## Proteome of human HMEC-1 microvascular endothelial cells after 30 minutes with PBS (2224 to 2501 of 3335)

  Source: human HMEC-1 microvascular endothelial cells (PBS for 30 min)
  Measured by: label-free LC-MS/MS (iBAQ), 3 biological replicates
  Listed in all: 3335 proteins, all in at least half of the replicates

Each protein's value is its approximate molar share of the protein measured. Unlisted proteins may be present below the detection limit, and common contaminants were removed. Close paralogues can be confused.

symbol	description	abundance (ppm)	seen_in
DCXR	L-xylulose reductase	20	3/3
DPP9	Dipeptidyl peptidase 9	20	3/3
SAP30BP	SAP30-binding protein	19	3/3
RNMT	mRNA cap guanine-N(7) methyltransferase	19	3/3
MRPL14	Large ribosomal subunit protein uL14m	19	3/3
RTL8C/RTL8B	Retrotransposon Gag-like protein 8C	19	3/3
NOVA2	RNA-binding protein Nova-2	19	3/3
UBE2L6	Ubiquitin/ISG15-conjugating enzyme E2 L6	19	3/3
PGRMC1	Membrane-associated progesterone receptor component 1	19	2/3
SCD5	Stearoyl-CoA desaturase 5	19	3/3
UFL1	E3 UFM1-protein ligase 1	19	3/3
MTOR	Serine/threonine-protein kinase mTOR	19	3/3
POLR1D	DNA-directed RNA polymerases I and III subunit RPAC2	19	3/3
MRPL44	Large ribosomal subunit protein mL44	19	3/3
WDR26	WD repeat-containing protein 26	19	3/3
KIF4A	Chromosome-associated kinesin KIF4A	19	3/3
COMMD1	COMM domain-containing protein 1	19	3/3
EIF2B3	Translation initiation factor eIF2B subunit gamma	19	3/3
STX4	Syntaxin-4	19	3/3
APOL2	Apolipoprotein L2	19	3/3
AFDN	Afadin	19	3/3
PON2	Serum paraoxonase/arylesterase 2	19	3/3
LOX	Protein-lysine 6-oxidase	19	3/3
RBM14	RNA-binding protein 14	19	3/3
MRPL15	Large ribosomal subunit protein uL15m	19	3/3
GOPC	Golgi-associated PDZ and coiled-coil motif-containing protein	19	3/3
RFC5	Replication factor C subunit 5	19	3/3
RABGAP1	Rab GTPase-activating protein 1	19	3/3
CYBRD1	Plasma membrane ascorbate-dependent reductase CYBRD1	19	3/3
MRPS27	Small ribosomal subunit protein mS27	19	3/3
DVL2	Segment polarity protein dishevelled homolog DVL-2	19	3/3
MRPL37	Large ribosomal subunit protein mL37	19	3/3
SLC25A1	Tricarboxylate transport protein, mitochondrial	19	3/3
ESYT2	Extended synaptotagmin-2	19	3/3
MTHFD2	Bifunctional methylenetetrahydrofolate dehydrogenase/cyclohydrolase, mitochondrial	19	3/3
BCAT1	Branched-chain-amino-acid aminotransferase, cytosolic	19	3/3
LMNB2	Lamin-B2	19	3/3
PDP1	[Pyruvate dehydrogenase [acetyl-transferring]]-phosphatase 1, mitochondrial	19	3/3
LAMTOR4	Ragulator complex protein LAMTOR4	19	2/3
LRRFIP2	Leucine-rich repeat flightless-interacting protein 2	19	3/3
TBC1D9B	TBC1 domain family member 9B	19	3/3
GBA1	Lysosomal acid glucosylceramidase	19	3/3
RCN2	Reticulocalbin-2	18	3/3
CDC42EP2	Cdc42 effector protein 2	18	3/3
CKAP2	Cytoskeleton-associated protein 2	18	3/3
PRRC2C	Protein PRRC2C	18	3/3
CDC73	Parafibromin	18	3/3
STAM2	Signal transducing adapter molecule 2	18	3/3
LRPAP1	Alpha-2-macroglobulin receptor-associated protein	18	3/3
GSDME	Gasdermin-E	18	3/3
HDHD5	Haloacid dehalogenase-like hydrolase domain-containing 5	18	3/3
NUP214	Nuclear pore complex protein Nup214	18	3/3
MRPL40	Large ribosomal subunit protein mL40	18	3/3
STAMBP	STAM-binding protein	18	3/3
LACTB	Serine beta-lactamase-like protein LACTB, mitochondrial	18	3/3
LAMTOR2	Ragulator complex protein LAMTOR2	18	3/3
MRPL24	Large ribosomal subunit protein uL24m	18	3/3
HGH1	Protein HGH1 homolog	18	3/3
Q6ZSR9	Uncharacterized protein FLJ45252	18	3/3
PLSCR3	Phospholipid scramblase 3	18	3/3
GIT1	ARF GTPase-activating protein GIT1	18	3/3
DCTN5	Dynactin subunit 5	18	3/3
GALM	Galactose mutarotase	18	3/3
POLR2B	DNA-directed RNA polymerase II subunit RPB2	18	3/3
HS1BP3	HCLS1-binding protein 3	18	3/3
DNAJC3	DnaJ homolog subfamily C member 3	18	3/3
SEC24A	Protein transport protein Sec24A	18	3/3
SUN2	SUN domain-containing protein 2	18	3/3
SMN1	Survival motor neuron protein	18	3/3
PPIC	Peptidyl-prolyl cis-trans isomerase C	18	3/3
MRPL1	Large ribosomal subunit protein uL1m	18	3/3
PLIN2	Perilipin-2	18	3/3
DYSF	Dysferlin	17	3/3
NIF3L1	NIF3-like protein 1	17	3/3
AARSD1	Alanyl-tRNA editing protein Aarsd1	17	3/3
CDH5	Cadherin-5	17	3/3
SHARPIN	Sharpin	17	3/3
TP53RK	EKC/KEOPS complex subunit TP53RK	17	3/3
TBRG4	FAST kinase domain-containing protein 4	17	3/3
GIGYF2	GRB10-interacting GYF protein 2	17	3/3
PPP4R3A	Serine/threonine-protein phosphatase 4 regulatory subunit 3A	17	3/3
WDR82	WD repeat-containing protein 82	17	3/3
TMX2	Thioredoxin-related transmembrane protein 2	17	3/3
WASHC2A	WASH complex subunit 2A	17	3/3
ADAM10	Disintegrin and metalloproteinase domain-containing protein 10	17	3/3
IKBKG	NF-kappa-B essential modulator	17	3/3
DNAJA3	DnaJ homolog subfamily A member 3, mitochondrial	17	3/3
TNKS1BP1	182 kDa tankyrase-1-binding protein	17	3/3
DNAH1	Dynein axonemal heavy chain 1	17	3/3
GTF2E1	General transcription factor IIE subunit 1	17	3/3
GNAQ	Guanine nucleotide-binding protein G(q) subunit alpha	17	3/3
PAPOLA	Poly(A) polymerase alpha	17	3/3
RAB4A	Ras-related protein Rab-4A	17	3/3
ASMTL	Probable bifunctional dTTP/UTP pyrophosphatase/methyltransferase protein	17	3/3
CHRAC1	Chromatin accessibility complex protein 1	17	3/3
RTN1	Reticulon-1	17	3/3
ADAM9	Disintegrin and metalloproteinase domain-containing protein 9	17	3/3
DCAF7	DDB1- and CUL4-associated factor 7	17	3/3
CCDC25	Coiled-coil domain-containing protein 25	17	3/3
TBL2	Transducin beta-like protein 2	17	3/3
PSMG4	Proteasome assembly chaperone 4	17	3/3
WDR4	tRNA (guanine-N(7)-)-methyltransferase non-catalytic subunit WDR4	17	3/3
PUS7	Pseudouridylate synthase 7 homolog	17	3/3
CDK11B/CDK11A	Cyclin-dependent kinase 11B	17	3/3
CDK6	Cyclin-dependent kinase 6	17	3/3
VPS26B	Vacuolar protein sorting-associated protein 26B	17	3/3
ADA	Adenosine deaminase	17	3/3
CNOT9	CCR4-NOT transcription complex subunit 9	17	3/3
TRAPPC4	Trafficking protein particle complex subunit 4	17	3/3
BOD1/BOD1L1	Biorientation of chromosomes in cell division protein 1	17	3/3
MRPL16	Large ribosomal subunit protein uL16m	17	3/3
L3HYPDH	Trans-3-hydroxy-L-proline dehydratase	17	3/3
MRPL13	Large ribosomal subunit protein uL13m	17	3/3
RABL6	Rab-like protein 6	16	3/3
CLTA	Clathrin light chain A	16	3/3
METTL1	tRNA (guanine-N(7)-)-methyltransferase	16	3/3
RNF114	E3 ubiquitin-protein ligase RNF114	16	3/3
CUL1	Cullin-1	16	3/3
IFI35	Interferon-induced 35 kDa protein	16	3/3
LARP4B	La-related protein 4B	16	3/3
MCCC2	Methylcrotonoyl-CoA carboxylase beta chain, mitochondrial	16	3/3
GABPA	GA-binding protein alpha chain	16	3/3
CLPX	ATP-dependent clpX-like chaperone, mitochondrial	16	3/3
SDF2	Stromal cell-derived factor 2	16	3/3
RAB11FIP1/RAB11FIP2	Rab11 family-interacting protein 1	16	3/3
NIBAN1	Protein Niban 1	16	3/3
CPSF3	Cleavage and polyadenylation specificity factor subunit 3	16	3/3
HOOK3	Protein Hook homolog 3	16	3/3
MIF4GD	MIF4G domain-containing protein	16	3/3
ERGIC2	Endoplasmic reticulum-Golgi intermediate compartment protein 2	16	3/3
TGOLN2	Trans-Golgi network integral membrane protein 2	16	3/3
AKT1	RAC-alpha serine/threonine-protein kinase	16	3/3
NRP1	Neuropilin-1	16	3/3
EMC8	ER membrane protein complex subunit 8	16	3/3
NDUFA4	Cytochrome c oxidase subunit NDUFA4	16	2/3
ELP1	Elongator complex protein 1	16	3/3
MPZL1	Myelin protein zero-like protein 1	16	3/3
HNRNPLL	Heterogeneous nuclear ribonucleoprotein L-like	16	3/3
PIGS	GPI-anchor transamidase component PIGS	16	3/3
BCKDHB	2-oxoisovalerate dehydrogenase subunit beta, mitochondrial	16	3/3
XRCC4	DNA repair protein XRCC4	16	3/3
ABCD3	ATP-binding cassette sub-family D member 3	16	3/3
KIF23	Kinesin-like protein KIF23	16	3/3
UTRN	Utrophin	16	3/3
MRPL4	Large ribosomal subunit protein uL4m	16	3/3
JMJD6	Bifunctional arginine demethylase and lysyl-hydroxylase JMJD6	16	3/3
LYPLAL1	Lysophospholipase-like protein 1	16	3/3
PDXDC1	Pyridoxal-dependent decarboxylase domain-containing protein 1	16	3/3
TFPI	Tissue factor pathway inhibitor	16	3/3
EMC1	ER membrane protein complex subunit 1	16	3/3
OGFR	Opioid growth factor receptor	16	3/3
ARMC6	Armadillo repeat-containing protein 6	16	3/3
RIMOC1	RAB7A-interacting MON1-CCZ1 complex subunit 1	16	3/3
EXOC7	Exocyst complex component 7	16	3/3
YIPF5	Protein YIPF5	16	2/3
KIF2C	Kinesin-like protein KIF2C	16	3/3
TOP1	DNA topoisomerase 1	16	3/3
ATAD3A	ATPase family AAA domain-containing protein 3A	16	3/3
DBT	Lipoamide acyltransferase component of branched-chain alpha-keto acid dehydrogenase complex, mitochondrial	16	3/3
CDH13	Cadherin-13	15	3/3
EXOSC1	Exosome complex component CSL4	15	3/3
PARP4	Protein mono-ADP-ribosyltransferase PARP4	15	3/3
PNPT1	Polyribonucleotide nucleotidyltransferase 1, mitochondrial	15	3/3
ABHD12	Lysophosphatidylserine lipase ABHD12	15	3/3
C11orf68	UPF0696 protein C11orf68	15	3/3
PRKAG1	5'-AMP-activated protein kinase subunit gamma-1	15	3/3
MRPS16	Small ribosomal subunit protein bS16m	15	3/3
DDX47	Probable ATP-dependent RNA helicase DDX47	15	3/3
FAM114A2	Protein FAM114A2	15	3/3
ORMDL1/ORMDL3/ORMDL2	ORM1-like protein 1	15	3/3
MRPL19	Large ribosomal subunit protein bL19m	15	3/3
NDUFA13	NADH dehydrogenase [ubiquinone] 1 alpha subcomplex subunit 13	15	3/3
ERLIN2	Erlin-2	15	3/3
TRIP10	Cdc42-interacting protein 4	15	3/3
KYAT3	Kynurenine--oxoglutarate transaminase 3	15	3/3
MPI	Mannose-6-phosphate isomerase	15	3/3
MMUT	Methylmalonyl-CoA mutase, mitochondrial	15	3/3
ACAD9	Complex I assembly factor ACAD9, mitochondrial	15	3/3
GTF2B	Transcription initiation factor IIB	15	3/3
PRPS2	Ribose-phosphate pyrophosphokinase 2	15	3/3
EXOC4	Exocyst complex component 4	15	3/3
TSSC4	U5 small nuclear ribonucleoprotein TSSC4	15	3/3
CAP2	Adenylyl cyclase-associated protein 2	15	3/3
DLG1	Disks large homolog 1	15	3/3
SMAD4	Mothers against decapentaplegic homolog 4	15	3/3
CDC20	Cell division cycle protein 20 homolog	15	3/3
DDX18	ATP-dependent RNA helicase DDX18	15	3/3
TSPAN14	Tetraspanin-14	15	3/3
EXOSC9	Exosome complex component RRP45	15	3/3
PLCG1	1-phosphatidylinositol 4,5-bisphosphate phosphodiesterase gamma-1	15	3/3
MYO1E	Unconventional myosin-Ie	15	3/3
PIP4K2A	Phosphatidylinositol 5-phosphate 4-kinase type-2 alpha	15	3/3
SSNA1	Microtubule nucleation factor SSNA1	15	3/3
SRA1	Steroid receptor RNA activator 1	14	3/3
SETD3	Actin-histidine N-methyltransferase	14	3/3
SHC1	SHC-transforming protein 1	14	3/3
NIFK	MKI67 FHA domain-interacting nucleolar phosphoprotein	14	3/3
ALAD	Delta-aminolevulinic acid dehydratase	14	3/3
GFPT2	Glutamine--fructose-6-phosphate aminotransferase [isomerizing] 2	14	3/3
SETD7	Histone-lysine N-methyltransferase SETD7	14	3/3
GPN1	GPN-loop GTPase 1	14	3/3
CPT1A	Carnitine O-palmitoyltransferase 1, liver isoform	14	3/3
IFI16	Gamma-interferon-inducible protein 16	14	3/3
PMVK	Phosphomevalonate kinase	14	3/3
RAB3GAP2	Rab3 GTPase-activating protein non-catalytic subunit	14	3/3
RPF2	Ribosome production factor 2 homolog	14	3/3
OSBPL9	Oxysterol-binding protein-related protein 9	14	3/3
NPC1	NPC intracellular cholesterol transporter 1	14	3/3
RASA1	Ras GTPase-activating protein 1	14	3/3
SARS2	Serine--tRNA ligase, mitochondrial	14	3/3
RRP9	U3 small nucleolar RNA-interacting protein 2	14	3/3
TEX264	Testis-expressed protein 264	14	3/3
CRLF3	Cytokine receptor-like factor 3	14	3/3
ARHGAP29	Rho GTPase-activating protein 29	14	3/3
KLC2	Kinesin light chain 2	14	3/3
MRPS28	Small ribosomal subunit protein bS1m	14	3/3
PTPN23	Tyrosine-protein phosphatase non-receptor type 23	14	3/3
IRF3	Interferon regulatory factor 3	14	3/3
DNM1	Dynamin-1	14	3/3
B3GLCT	Beta-1,3-glucosyltransferase	14	3/3
PRPF3	U4/U6 small nuclear ribonucleoprotein Prp3	14	3/3
ZC3H15	Zinc finger CCCH domain-containing protein 15	14	3/3
STK39	STE20/SPS1-related proline-alanine-rich protein kinase	14	3/3
BABAM2	BRISC and BRCA1-A complex member 2	14	3/3
PPM1B	Protein phosphatase 1B	14	3/3
PRKAB1	5'-AMP-activated protein kinase subunit beta-1	14	3/3
OSGEP	tRNA N6-adenosine threonylcarbamoyltransferase	14	3/3
SEPTIN6	Septin-6	14	3/3
PKN2	Serine/threonine-protein kinase N2	14	3/3
NUSAP1	Nucleolar and spindle-associated protein 1	14	3/3
FAM98A	Protein FAM98A	14	3/3
TMED5	Transmembrane emp24 domain-containing protein 5	14	3/3
CSTF1	Cleavage stimulation factor subunit 1	14	3/3
ACOX1	Peroxisomal acyl-coenzyme A oxidase 1	14	3/3
MTHFD1L	Monofunctional C1-tetrahydrofolate synthase, mitochondrial	14	3/3
SCRIB	Protein scribble homolog	14	3/3
AAAS	Aladin	14	3/3
NMI	N-myc-interactor	14	3/3
MELTF	Melanotransferrin	14	3/3
PLK1	Serine/threonine-protein kinase PLK1	14	3/3
AK6	Adenylate kinase isoenzyme 6	14	3/3
ROCK1	Rho-associated protein kinase 1	14	3/3
PLXNA2	Plexin-A2	13	3/3
ARL6IP4	ADP-ribosylation factor-like protein 6-interacting protein 4	13	3/3
EIF2D	Eukaryotic translation initiation factor 2D	13	3/3
RPL7L1	Ribosomal protein uL30-like	13	3/3
ATXN2	Ataxin-2	13	3/3
EXOSC5	Exosome complex component RRP46	13	3/3
PRPF38B	Pre-mRNA-splicing factor 38B	13	3/3
PAIP1	Polyadenylate-binding protein-interacting protein 1	13	3/3
CBL	E3 ubiquitin-protein ligase CBL	13	3/3
PLS1	Plastin-1	13	3/3
NUP153	Nuclear pore complex protein Nup153	13	3/3
NFKB1	Nuclear factor NF-kappa-B p105 subunit	13	3/3
IPO11	Importin-11	13	3/3
QKI	KH domain-containing RNA-binding protein QKI	13	3/3
MRPL3	Large ribosomal subunit protein uL3m	13	3/3
PPCS	Phosphopantothenate--cysteine ligase	13	3/3
MRPL17	Large ribosomal subunit protein bL17m	13	3/3
CDC123	Translation initiation factor eIF2 assembly protein	13	3/3
CUL5	Cullin-5	13	3/3
TBK1	Serine/threonine-protein kinase TBK1	13	3/3
FADS2	Acyl-CoA 6-desaturase	13	3/3
SFXN3	Sideroflexin-3	13	3/3
PDIA5	Protein disulfide-isomerase A5	13	3/3
MME	Neprilysin	13	3/3
TAOK3	Serine/threonine-protein kinase TAO3	13	3/3
ATP6V0D2	V-type proton ATPase subunit d 2	13	3/3
C9orf78	Splicing factor C9orf78	13	3/3
PTGES2	Prostaglandin E synthase 2	13	3/3
CUL3	Cullin-3	13	3/3
MGAT1	Alpha-1,3-mannosyl-glycoprotein 2-beta-N-acetylglucosaminyltransferase	13	3/3
HEATR3	HEAT repeat-containing protein 3	13	3/3
ALDH4A1	Delta-1-pyrroline-5-carboxylate dehydrogenase, mitochondrial	13	3/3
STXBP3	Syntaxin-binding protein 3	13	3/3
UBR4	E3 ubiquitin-protein ligase UBR4	13	3/3
NUMA1	Nuclear mitotic apparatus protein 1	13	3/3
GYS1	Glycogen [starch] synthase, muscle	13	3/3